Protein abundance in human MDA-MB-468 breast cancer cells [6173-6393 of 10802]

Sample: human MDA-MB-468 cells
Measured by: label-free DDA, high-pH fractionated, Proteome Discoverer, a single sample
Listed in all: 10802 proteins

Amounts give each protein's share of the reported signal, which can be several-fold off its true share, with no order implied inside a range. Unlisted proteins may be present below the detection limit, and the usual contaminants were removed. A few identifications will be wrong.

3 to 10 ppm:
ABHD6
ABL1
ABL2
ACD
ACOT11
ACTR6
ACY3
AFAP1L2
ALG14
ANKIB1
ATF6B
ATP5MF
B4GALT6
BAG4
BICDL2
BLOC1S4
BMPR2
BRAF
BRWD1
BST1
C14orf119
CAAP1
CASP9
CBX4
CCNY
CDC6
CDH19
CDK19
CENPI
CEP44
CINP
CKAP2L
CLCN7
CLTCL1
CNKSR1
COP1
COQ3
CREG1
CWC25
CYTH1
DENND1A
DENND2B
DHRS7
DIPK1A
DIS3L
DPYD
E2F4
ECHDC3
EEF1AKMT1
EEPD1
EMC10
EML5
EPHA4
ETV3
EVI5
EXOG
FAM193A
FBXO21
FBXO5
FEZ2
FHIP1A
FHL1
FIRRM
FIZ1
FKTN
FMNL3
FOXI1
GARRE1
GGT6
GIGYF1
GLYATL2
GORASP1
GPAT4
GPRC5C
GSTCD
GTPBP2
GUCY2C
HDHD2
HSBP1
HSD17B11
IL1RAP
IL33
IPPK
IQGAP2
IRS4
ITPKB
JADE2
JRKL
KCTD15
KCTD20
KDM2B
L1RE1
L3MBTL3
LZTR1
LZTS2
MACC1
MANBA
MAP1A
MAP1LC3B
MB21D2
MBTPS1
MCM8
MED13
MED18
MED26
MFGE8
MPLKIP
MSL3
MTF1
MTHFSD
MTX3
NAA40
NAV3
NCOA1
NCOA4
NDUFA11
NFAT5
NFKBIE
NRBF2
NSMCE1
ORMDL3
PALD1
PAN2
PARL
PARS2
PCSK9
PDE8A
PEDS1
PHF20
PHF21A
PIK3CA
PIP4K2A
PKMYT1
PLA2G4A
PPM1L
PRDM15
PRKCA
PRKCQ
PROSER2
PTCD2
PTRH1
PUS3
PUSL1
RABL2B
RANBP6
RANGRF
RASA3
RGP1
RMI1
RNF10
RNF138
RPH3A
RPP14
RTKN2
RUNX3
SAMD4A
SAP30
SCAMP4
SCAPER
SCRN3
SDR39U1
SEC11C
SERINC3
SH3BP5L
SINHCAF
SIPA1
SKIL
SLC17A5
SLC25A17
SLC30A5
SLC41A3
SLC4A4
SLC4A7
SLC9A6
SMYD3
SNAP47
SPINDOC
SPIRE1
SPRTN
SRP19
STXBP6
TAF10
TBC1D2B
TBCK
TBL1X
TEFM
TFPT
TGS1
THAP11
TMEM161A
TMEM245
TMEM263
TMEM41B
TRMT13
TRMT2B
TSPAN10
TSPO
TSPYL5
TSR3
TTLL4
TXNDC15
TXNIP
TYW1
ULK3
USP42
USP43
UVSSA
VGLL4
VPS35L
WASHC3
WIPI1
XPR1
YPEL5
ZBTB5
ZC3H12A
ZDHHC20
ZFYVE26
ZHX3
ZNF143
ZNF691
ZSCAN25